Oryza sativa Os02g0710900 protein (Os02g0710900)

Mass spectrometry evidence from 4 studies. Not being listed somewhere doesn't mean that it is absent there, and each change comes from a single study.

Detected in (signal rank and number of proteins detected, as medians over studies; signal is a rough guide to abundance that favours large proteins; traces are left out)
leaf	rank 840 of 6800 (2 studies, 580 to 1100)
shoot	rank 850 of 4300 (1 study)
shoot (Oryza sativa with Rhizoctonia solani)	rank 870 of 4300 (1 study)
seedling	rank 920 of 4200 (1 study)

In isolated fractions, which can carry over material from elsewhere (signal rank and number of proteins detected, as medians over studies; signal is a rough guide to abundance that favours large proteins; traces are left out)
shoot, extracellular vesicles (Oryza sativa with Rhizoctonia solani)	rank 430 of 3300 (1 study)
shoot, extracellular vesicles	rank 620 of 3900 (1 study)